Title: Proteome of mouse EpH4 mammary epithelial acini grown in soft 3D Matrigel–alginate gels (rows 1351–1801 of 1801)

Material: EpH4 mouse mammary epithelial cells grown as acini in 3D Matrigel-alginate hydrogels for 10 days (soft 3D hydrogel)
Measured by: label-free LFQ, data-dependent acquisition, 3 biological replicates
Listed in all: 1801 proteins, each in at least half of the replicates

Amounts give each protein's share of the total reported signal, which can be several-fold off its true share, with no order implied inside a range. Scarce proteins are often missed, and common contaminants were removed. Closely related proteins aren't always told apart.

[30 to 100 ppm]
Acot1, Acyl-coenzyme A thioesterase 1
Ago2, Protein argonaute-2
Apeh, Acylamino-acid-releasing enzyme
Aprt, Adenine phosphoribosyltransferase
Arg2, Arginase-2, mitochondrial
Atxn10, Ataxin-10
Banf1, Barrier-to-autointegration factor
Cat, Catalase
Chchd6, MICOS complex subunit Mic25
Ckap5, Cytoskeleton-associated protein 5
Col4a5
Cops3, COP9 signalosome complex subunit 3
Cpsf6, Cleavage and polyadenylation specificity factor subunit 6
Ecpas, Proteasome adapter and scaffold protein ECM29
Eps8l2, Epidermal growth factor receptor kinase substrate 8-like protein 2
Erap1, Endoplasmic reticulum aminopeptidase 1
Esrp1, Epithelial splicing regulatory protein 1
Fv4, Retrovirus-related Env polyprotein from Fv-4 locus
Gba1, Lysosomal acid glucosylceramidase
Gnaq/Gna11, Guanine nucleotide-binding protein G(q) subunit alpha
Hacd3, Very-long-chain (3R)-3-hydroxyacyl-CoA dehydratase 3
Heatr1, HEAT repeat-containing protein 1
Htra2, Serine protease HTRA2, mitochondrial
Ifitm3/Ifitm2, Interferon-induced transmembrane protein 3
Kiaa2013, Uncharacterized protein KIAA2013
Lsm8, U6 snRNA-associated Sm-like protein LSm8
Luc7l2, Putative RNA-binding protein Luc7-like 2
Lyrm4, LYR motif-containing protein 4
Mrps22, Small ribosomal subunit protein mS22
Mrps27, Small ribosomal subunit protein mS27
Nasp, Nuclear autoantigenic sperm protein
Nceh1, Neutral cholesterol ester hydrolase 1
Ndufb9, NADH dehydrogenase [ubiquinone] 1 beta subcomplex subunit 9
Nifk, MKI67 FHA domain-interacting nucleolar phosphoprotein
Nme3, Nucleoside diphosphate kinase 3
Nmt1, Glycylpeptide N-tetradecanoyltransferase 1
Nsdhl, Sterol-4-alpha-carboxylate 3-dehydrogenase, decarboxylating
Nup153, Nuclear pore complex protein Nup153
Nup43, Nucleoporin Nup43
Pdhx, Pyruvate dehydrogenase protein X component, mitochondrial
Pecr, Peroxisomal trans-2-enoyl-CoA reductase
Pnpt1, Polyribonucleotide nucleotidyltransferase 1, mitochondrial
Polr2h, DNA-directed RNA polymerases I, II, and III subunit RPABC3
Ppid, Peptidyl-prolyl cis-trans isomerase D
Ppp2ca/Ppp2cb, Serine/threonine-protein phosphatase 2A catalytic subunit alpha isoform
Prpf31, U4/U6 small nuclear ribonucleoprotein Prp31
Pum3, Pumilio homolog 3
Rbmxl1, RNA binding motif protein, X-linked-like-1
Rbpj, Recombining binding protein suppressor of hairless
Rpf2, Ribosome production factor 2 homolog
Rragc/Rragd, Ras-related GTP-binding protein C
Rrp1b, Ribosomal RNA processing protein 1 homolog B
Rrp9, U3 small nucleolar RNA-interacting protein 2
Sap18, Histone deacetylase complex subunit SAP18
Scd2/Scd3/Scd1, Stearoyl-CoA desaturase 2
Serpinb9, Leukocyte elastase inhibitor
Snrpb2, U2 small nuclear ribonucleoprotein B''
Supt5h, Transcription elongation factor SPT5
Sympk, Symplekin
Tcerg1, Transcription elongation regulator 1
Tex10, Testis-expressed protein 10
Them6, Protein THEM6
Tmem165, Putative divalent cation/proton antiporter TMEM165
Tmem33, Transmembrane protein 33
Trpv4, Transient receptor potential cation channel subfamily V member 4
Uchl5, Ubiquitin carboxyl-terminal hydrolase isozyme L5
Vasp, Vasodilator-stimulated phosphoprotein
Xrcc6, X-ray repair cross-complementing protein 6
Yme1l1, ATP-dependent zinc metalloprotease YME1L1
Znf22, Zinc finger protein 22

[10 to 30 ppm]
Aaas, Aladin
Aars2, Alanine--tRNA ligase, mitochondrial
Abce1, ATP-binding cassette sub-family E member 1
Abhd11, sn-1-specific diacylglycerol lipase ABHD11
Ablim1, Actin-binding LIM protein 1
Acbd3, Golgi resident protein GCP60
Adprs, ADP-ribosylhydrolase ARH3
Agfg1, Arf-GAP domain and FG repeat-containing protein 1
Agk, Acylglycerol kinase, mitochondrial
Ahsa1, Activator of 90 kDa heat shock protein ATPase homolog 1
Akap8, A-kinase anchor protein 8
Aldoc, Fructose-bisphosphate aldolase C
Ap1s1, AP-1 complex subunit sigma-1A
Ap3d1, AP-3 complex subunit delta-1
Aqr, RNA helicase aquarius
Arfgap1, ADP-ribosylation factor GTPase-activating protein 1
Arhgef10l, Rho guanine nucleotide exchange factor 10-like protein
Arl1, ADP-ribosylation factor-like protein 1
Arl2, ADP-ribosylation factor-like protein 2
Arl3, ADP-ribosylation factor-like protein 3
Arsa, Arylsulfatase A
Atox1, Copper transport protein ATOX1
Atp13a1, Endoplasmic reticulum transmembrane helix translocase
Atp6v0a1, V-type proton ATPase 116 kDa subunit a 1
Atp6v1b1, V-type proton ATPase subunit B, kidney isoform
Atp6v1d, V-type proton ATPase subunit D
Bag2, BAG family molecular chaperone regulator 2
Bag6, Large proline-rich protein BAG6
Bax, Apoptosis regulator BAX
Bcas2, Pre-mRNA-splicing factor SPF27
Bcl2l1, Bcl-2-like protein 1
Brix1, Ribosome biogenesis protein BRX1 homolog
Cadm1, Cell adhesion molecule 1
Capn2, Calpain-2 catalytic subunit
Casp3, Caspase-3
Ccdc127, Coiled-coil domain-containing protein 127
Cdc37, Hsp90 co-chaperone Cdc37
Cdc73, Parafibromin
Cdk5, Cyclin-dependent kinase 5
Cdkn2aip, CDKN2A-interacting protein
Cds2, Phosphatidate cytidylyltransferase 2
Cherp, Calcium homeostasis endoplasmic reticulum protein
Chmp1a, Charged multivesicular body protein 1a
Clu, Clusterin
Cmtr1, Cap-specific mRNA (nucleoside-2'-O-)-methyltransferase 1
Cndp2, Cytosolic non-specific dipeptidase
Cnot1, CCR4-NOT transcription complex subunit 1
Coa7, Cytochrome c oxidase assembly factor 7
Col15a1, Collagen alpha-1(XV) chain
Col18a1, Collagen alpha-1(XVIII) chain
Colgalt1, Procollagen galactosyltransferase 1
Copg1, Coatomer subunit gamma-1
Cops6, COP9 signalosome complex subunit 6
Copz1, Coatomer subunit zeta-1
Cpsf1, Cleavage and polyadenylation specificity factor subunit 1
Cpsf3, Cleavage and polyadenylation specificity factor subunit 3
Cpsf7, Cleavage and polyadenylation specificity factor subunit 7
Crabp2, Cellular retinoic acid-binding protein 2
Crat, Carnitine O-acetyltransferase
Crnkl1, Crooked neck-like protein 1
Cstf2, Cleavage stimulation factor subunit 2
Ctbp2, C-terminal-binding protein 2
Ctbs, Di-N-acetylchitobiase
Ctnnbl1, Beta-catenin-like protein 1
Cul1, Cullin-1
Cul3, Cullin-3
Cwc15, Spliceosome-associated protein CWC15 homolog
Cx3cl1, Fractalkine
Cyp2f2, Cytochrome P450 2F2
Cyrib, CYFIP-related Rac1 interactor B
Ddi2, Protein DDI1 homolog 2
Ddrgk1, DDRGK domain-containing protein 1
Ddx19a, ATP-dependent RNA helicase DDX19A
Ddx56, Probable ATP-dependent RNA helicase DDX56
Dennd4c, DENN domain-containing protein 4C
Dglucy, D-glutamate cyclase, mitochondrial
Dguok, Deoxyguanosine kinase, mitochondrial
Dhrs13, Dehydrogenase/reductase SDR family member 13
Dido1, Death-inducer obliterator 1
Dnaja3, DnaJ homolog subfamily A member 3, mitochondrial
Dnajc10, DnaJ homolog subfamily C member 10
Dtnb, Dystrobrevin beta
Ech1, Delta(3,5)-Delta(2,4)-dienoyl-CoA isomerase, mitochondrial
Eci2/Eci3, Enoyl-CoA delta isomerase 2
Edc4, Enhancer of mRNA-decapping protein 4
Edf1, Endothelial differentiation-related factor 1
Efhd2, EF-hand domain-containing protein D2
Egfr, Epidermal growth factor receptor
Eif1ax/Eif1a, Eukaryotic translation initiation factor 1A, X-chromosomal
Eloc, Elongin-C
Elp2, Elongator complex protein 2
Eno3, Beta-enolase
Epb41l1, Band 4.1-like protein 1
Eps8, Epidermal growth factor receptor kinase substrate 8
Erc1, ELKS/Rab6-interacting/CAST family member 1
Faah, Fatty-acid amide hydrolase 1
Fabp4, Fatty acid-binding protein, adipocyte
Fads2, Acyl-CoA 6-desaturase
Fam98b, Protein FAM98B
Far1, Fatty acyl-CoA reductase 1
Fbxo6, F-box only protein 6
Fdps, Farnesyl pyrophosphate synthase
Fkbp15, FK506-binding protein 15
Fkbp5, Peptidyl-prolyl cis-trans isomerase FKBP5
Flnb, Filamin-B
Ftsj3, pre-rRNA 2'-O-ribose RNA methyltransferase FTSJ3
Fundc2, FUN14 domain-containing protein 2
Fxr1, RNA-binding protein FXR1
Gadd45gip1, Large ribosomal subunit protein mL64
Galnt2, Polypeptide N-acetylgalactosaminyltransferase 2
Gatad2b, Transcriptional repressor p66-beta
Gbf1, Golgi-specific brefeldin A-resistance guanine nucleotide exchange factor 1
Gcdh, Glutaryl-CoA dehydrogenase, mitochondrial
Gclm, Glutamate--cysteine ligase regulatory subunit
Get3, ATPase GET3
Gfm1, Elongation factor G, mitochondrial
Glrx3, Glutaredoxin-3
Gnai3, Guanine nucleotide-binding protein G(i) subunit alpha-3
Gnl1, Guanine nucleotide-binding protein-like 1
Golga2, Golgin subfamily A member 2
Golga5, Golgin subfamily A member 5
Golgb1, Golgin B1
Grb2, Growth factor receptor-bound protein 2
Grn, Progranulin
Gss, Glutathione synthetase
H2-K1, H-2 class I histocompatibility antigen, K-D alpha chain
Hdhd3, Haloacid dehalogenase-like hydrolase domain-containing protein 3
Hint2, Adenosine 5'-monophosphoramidase HINT2
Hprt1, Hypoxanthine-guanine phosphoribosyltransferase
Hspa4l, Heat shock 70 kDa protein 4L
Ik, Protein Red
Ilk, Scaffold protein ILK
Ipo5, Importin-5
Irgm1, Immunity-related GTPase family M protein 1
Kpna2, Importin subunit alpha-1
Kpna3, Importin subunit alpha-4
Lactb2, Endoribonuclease LACTB2
Lama3, Laminin subunit alpha-3
Lamtor3, Ragulator complex protein LAMTOR3
Lbp, Lipopolysaccharide-binding protein
Lrba, Lipopolysaccharide-responsive and beige-like anchor protein
Lsm3, U6 snRNA-associated Sm-like protein LSm3
Magt1, Dolichyl-diphosphooligosaccharide--protein glycosyltransferase subunit MAGT1
Map1s, Microtubule-associated protein 1S
Mark2, Serine/threonine-protein kinase MARK2
Mcm6, DNA replication licensing factor MCM6
Metap1, Methionine aminopeptidase 1
Mfap1b/Mfap1a, Microfibrillar-associated protein 1B
Mia2, Melanoma inhibitory activity protein 2
Mia3, Transport and Golgi organization protein 1 homolog
Mix23, Protein MIX23
Mri1, Methylthioribose-1-phosphate isomerase
Mrpl11, Large ribosomal subunit protein uL11m
Mrpl15, Large ribosomal subunit protein uL15m
Mrpl19, Large ribosomal subunit protein bL19m
Mrpl22, Large ribosomal subunit protein uL22m
Mrpl27, Large ribosomal subunit protein bL27m
Mrpl4, Large ribosomal subunit protein uL4m
Mrpl46, Large ribosomal subunit protein mL46
Mrpl48, Large ribosomal subunit protein mL48
Mrps23, Small ribosomal subunit protein mS23
Mrps24, Small ribosomal subunit protein uS3m
Mrps34, Small ribosomal subunit protein mS34
Mrps35, Small ribosomal subunit protein mS35
Mrps6, Small ribosomal subunit protein bS6m
Msh6, DNA mismatch repair protein Msh6
Msi2, RNA-binding protein Musashi homolog 2
Mtor, Serine/threonine-protein kinase mTOR
Mtx1, Metaxin-1
Naa15, N-alpha-acetyltransferase 15, NatA auxiliary subunit
Nae1, NEDD8-activating enzyme E1 regulatory subunit
Nagk, N-acetyl-D-glucosamine kinase
Nap1l1, Nucleosome assembly protein 1-like 1
Nap1l4, Nucleosome assembly protein 1-like 4
Nars1, Asparagine--tRNA ligase, cytoplasmic
Ncbp1, Nuclear cap-binding protein subunit 1
Ncstn, Nicastrin
Ndc1, Nucleoporin NDC1
Ndufb5, NADH dehydrogenase [ubiquinone] 1 beta subcomplex subunit 5, mitochondrial
Ndufs4, NADH dehydrogenase [ubiquinone] iron-sulfur protein 4, mitochondrial
Nek7, Serine/threonine-protein kinase Nek7
Nid2, Nidogen-2
Nit2, Omega-amidase NIT2
Nol6, Nucleolar protein 6
Nploc4, Nuclear protein localization protein 4 homolog
Nrm, Nurim
Nt5c, 5'(3')-deoxyribonucleotidase, cytosolic type
Nudt5, ADP-sugar pyrophosphatase
Nup35, Nucleoporin NUP35
Nup37, Nucleoporin Nup37
Nup88, Nuclear pore complex protein Nup88
Nxf1, Nuclear RNA export factor 1
Os9, Protein OS-9
Oxr1, Oxidation resistance protein 1
P2rx4, P2X purinoceptor 4
Pacsin2, Protein kinase C and casein kinase substrate in neurons protein 2
Padi2, Protein-arginine deiminase type-2
Pafah1b2, Platelet-activating factor acetylhydrolase IB subunit alpha2
Pam16, Mitochondrial import inner membrane translocase subunit TIM16
Pcm1, Pericentriolar material 1 protein
Pdap1, 28 kDa heat- and acid-stable phosphoprotein
Pdcd10, Programmed cell death protein 10
Pdk3, [Pyruvate dehydrogenase (acetyl-transferring)] kinase isozyme 3, mitochondrial
Pdxdc1, Pyridoxal-dependent decarboxylase domain-containing protein 1
Pelp1, Proline-, glutamic acid- and leucine-rich protein 1
Pepd, Xaa-Pro dipeptidase
Pes1, Pescadillo homolog
Pfdn2, Prefoldin subunit 2
Pgm3, Phosphoacetylglucosamine mutase
Pi4k2a, Phosphatidylinositol 4-kinase type 2-alpha
Pigk, GPI-anchor transamidase
Pigt, GPI-anchor transamidase component PIGT
Plod3, Multifunctional procollagen lysine hydroxylase and glycosyltransferase LH3
Pmpcb, Mitochondrial-processing peptidase subunit beta
Pogz, Pogo transposable element with ZNF domain
Poldip2, Polymerase delta-interacting protein 2
Poldip3, Polymerase delta-interacting protein 3
Ppa1, Inorganic pyrophosphatase
Ppp1cc, Serine/threonine-protein phosphatase PP1-gamma catalytic subunit
Ppp2r5d, Serine/threonine-protein phosphatase 2A 56 kDa regulatory subunit
Prep, Prolyl endopeptidase
Prps1/Prps2, Ribose-phosphate pyrophosphokinase 1
Prpsap2, Phosphoribosyl pyrophosphate synthase-associated protein 2
Psmb3, Proteasome subunit beta type-3
Psme3, Proteasome activator complex subunit 3
Pspc1, Paraspeckle component 1
Ptcd3, Small ribosomal subunit protein mS39
Ptgfrn, Prostaglandin F2 receptor negative regulator
Ptpa, Serine/threonine-protein phosphatase 2A activator
Ptpn11, Tyrosine-protein phosphatase non-receptor type 11
Ptprf, Receptor-type tyrosine-protein phosphatase F
Q91V76, Ester hydrolase C11orf54 homolog
Qdpr, Dihydropteridine reductase
Rab11fip5, Rab11 family-interacting protein 5
Rab25, Ras-related protein Rab-25
Rab5b, Ras-related protein Rab-5B
Rae1, mRNA export factor
Ralb, Ras-related protein Ral-B
Rars2, Probable arginine--tRNA ligase, mitochondrial
Rbm10, RNA-binding protein 10
Rbm17, Splicing factor 45
Rbm22, Pre-mRNA-splicing factor RBM22
Rcn2, Reticulocalbin-2
Rdh14, Retinol dehydrogenase 14
Rheb, GTP-binding protein Rheb
Rhot1, Mitochondrial Rho GTPase 1
Ring1/Rnf2, E3 ubiquitin-protein ligase RING1
Rmdn1, Regulator of microtubule dynamics protein 1
Rmdn3, Regulator of microtubule dynamics protein 3
Rnmt, mRNA cap guanine-N(7) methyltransferase
Rplp1, Large ribosomal subunit protein P1
Rpp30, Ribonuclease P protein subunit p30
Rras, Ras-related protein R-Ras
Rrp15, RRP15-like protein
Rsu1, Ras suppressor protein 1
Scrib, Protein scribble homolog
Sec63, Translocation protein SEC63 homolog
Seh1l, Nucleoporin SEH1
Selenof, Selenoprotein F
Sema3e, Semaphorin-3E
Sephs1, Selenide, water dikinase 1
Septin8, Septin-8
Serpinb5, Serpin B5
Sfr1, Swi5-dependent recombination DNA repair protein 1 homolog
Shtn1, Shootin-1
Sil1, Nucleotide exchange factor SIL1
Skic8, Superkiller complex protein 8
Skp1, S-phase kinase-associated protein 1
Slc25a20, Mitochondrial carnitine/acylcarnitine carrier protein
Slc2a1, Solute carrier family 2, facilitated glucose transporter member 1
Slc35a4
Slc37a2, Glucose-6-phosphate exchanger SLC37A2
Sltm, SAFB-like transcription modulator
Smarcd2, SWI/SNF-related matrix-associated actin-dependent regulator of chromatin subfamily D member 2
Smpd4, Sphingomyelin phosphodiesterase 4
Snrpc, U1 small nuclear ribonucleoprotein C
Snx6, Sorting nexin-6
Sorl1, Sortilin-related receptor
Spart, Spartin
Srm, Spermidine synthase
Srsf10, Serine/arginine-rich splicing factor 10
Ssrp1, FACT complex subunit SSRP1
Stam, Signal transducing adapter molecule 1
Stmn2/Stmn1, Stathmin-2
Stt3b, Dolichyl-diphosphooligosaccharide--protein glycosyltransferase subunit STT3B
Synj2bp, Synaptojanin-2-binding protein
Tapbp, Tapasin
Tcof1, Treacle protein
Tex264, Testis-expressed protein 264 homolog
Thoc2, THO complex subunit 2
Tial1, Nucleolysin TIAR
Tkfc, Triokinase/FMN cyclase
Tmed1, Transmembrane emp24 domain-containing protein 1
Tmem201, Transmembrane protein 201
Tmlhe, Trimethyllysine dioxygenase, mitochondrial
Tns3, Tensin-3
Tollip, Toll-interacting protein
Tom1, Target of Myb1 membrane trafficking protein
Tomm34, Mitochondrial import receptor subunit TOM34
Top2a, DNA topoisomerase 2-alpha
Tpm1, Tropomyosin alpha-1 chain
Trappc3, Trafficking protein particle complex subunit 3
Trim25, E3 ubiquitin/ISG15 ligase TRIM25
Trim32, E3 ubiquitin-protein ligase TRIM32
Tsg101, Tumor susceptibility gene 101 protein
Ttll12, Tubulin--tyrosine ligase-like protein 12
Tusc3, Dolichyl-diphosphooligosaccharide--protein glycosyltransferase subunit TUSC3
Txnrd2, Thioredoxin reductase 2, mitochondrial
Ube2k, Ubiquitin-conjugating enzyme E2 K
Ube2m, NEDD8-conjugating enzyme Ubc12
Ubqln1/Ubqln2, Ubiquilin-1
Uchl3/Uchl4, Ubiquitin carboxyl-terminal hydrolase isozyme L3
Uqcc1, Ubiquinol-cytochrome c reductase complex assembly factor 1
Usp9x, Ubiquitin carboxyl-terminal hydrolase 9X
Vps26a, Vacuolar protein sorting-associated protein 26A
Vps36, Vacuolar protein-sorting-associated protein 36
Wars1, Tryptophan--tRNA ligase, cytoplasmic
Wasf2, Actin-binding protein WASF2
Wbp11, WW domain-binding protein 11
Wdr36, WD repeat domain 36
Xpo7, Exportin-7
Zc3h11a, Zinc finger CCCH domain-containing protein 11A
Zmpste24, CAAX prenyl protease 1 homolog
Zyx, Zyxin

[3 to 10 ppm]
Add3, Gamma-adducin
Ahctf1, Protein ELYS
Aldh16a1, Aldehyde dehydrogenase family 16 member A1
Ampd3, AMP deaminase 3
Atp6ap2, Renin receptor
Btf3, Transcription factor BTF3
Ca5b, Carbonic anhydrase 5B, mitochondrial
Cab39, Calcium-binding protein 39
Cdk5rap3, CDK5 regulatory subunit-associated protein 3
Ciao1, Probable cytosolic iron-sulfur protein assembly protein CIAO1
Cnn3, Calponin-3
Cul2, Cullin-2
Dbt, Lipoamide acyltransferase component of branched-chain alpha-keto acid dehydrogenase complex, mitochondrial
Dnmt1, DNA (cytosine-5)-methyltransferase 1
Eif2b4, Translation initiation factor eIF2B subunit delta
Emc3, ER membrane protein complex subunit 3
F3, Tissue factor
Flot2, Flotillin-2
Fyttd1, UAP56-interacting factor
Gbe1, 1,4-alpha-glucan-branching enzyme
Glyr1, Cytokine-like nuclear factor N-PAC
Hnrnph3, Heterogeneous nuclear ribonucleoprotein H3
Kpna6/Kpna1, Importin subunit alpha-7
Mcm4, DNA replication licensing factor MCM4
Mrpl39, Large ribosomal subunit protein mL39
Mrpl47, Large ribosomal subunit protein uL29m
Mrpl49, Large ribosomal subunit protein mL49
Mrps28, Small ribosomal subunit protein bS1m
Nans, N-acetylneuraminate-9-phosphate synthase
Nubpl, Iron-sulfur cluster transfer protein NUBPL
Pcyox1l, Prenylcysteine oxidase 1-like
Pds5a, Sister chromatid cohesion protein PDS5 homolog A
Poglut3, Protein O-glucosyltransferase 3
Postn, Periostin
Ppfibp1, Liprin-beta-1
Ppox, Protoporphyrinogen oxidase
Pwp2, Periodic tryptophan protein 2 homolog
Rdh10, Retinol dehydrogenase 10
Rigi, Antiviral innate immune response receptor RIG-I
Rnf40/Rnf20, E3 ubiquitin-protein ligase BRE1B
RTRAF, RNA transcription, translation and transport factor protein
Sf3b6, Splicing factor 3B subunit 6
Slc12a9, Solute carrier family 12 member 9
Smarcc1, SWI/SNF complex subunit SMARCC1
Snta1, Alpha-1-syntrophin
Srp54, Signal recognition particle subunit SRP54
Stag2, Cohesin subunit SA-2
Stat5b, Signal transducer and activator of transcription 5B
Stk24/Stk26/Stk25, Serine/threonine-protein kinase 24
Stom, Stomatin
Stxbp3, Syntaxin-binding protein 3
Tbl3, Transducin beta-like protein 3
Tspan9, Tetraspanin-9
Uba6, Ubiquitin-like modifier-activating enzyme 6
Urod, Uroporphyrinogen decarboxylase
Vma22, Vacuolar ATPase assembly protein VMA22

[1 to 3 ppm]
Pdzd8, PDZ domain-containing protein 8